## Methanococcus maripaludis hsp20 – Heat shock protein Hsp20 [Q6LZE5]

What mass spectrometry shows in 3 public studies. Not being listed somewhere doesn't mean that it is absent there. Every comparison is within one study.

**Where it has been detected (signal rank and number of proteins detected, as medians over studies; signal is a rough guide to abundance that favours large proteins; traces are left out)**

cultured cells (Methanococcus maripaludis with Desulfovibrio vulgaris); #280 of 3000 (1 study)
cultured cells; #260 of 730 (3 studies, 110 to 340)

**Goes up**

syntrophic coculture of Methanococcus maripaludis and Desulfovibrio vulgaris | HR2 coculture sample 300 vs ancestral coculture | 4.5× (n=5)
syntrophic coculture of Methanococcus maripaludis and Desulfovibrio vulgaris | HR2 coculture sample 1000 vs ancestral coculture | 4.2× (n=5)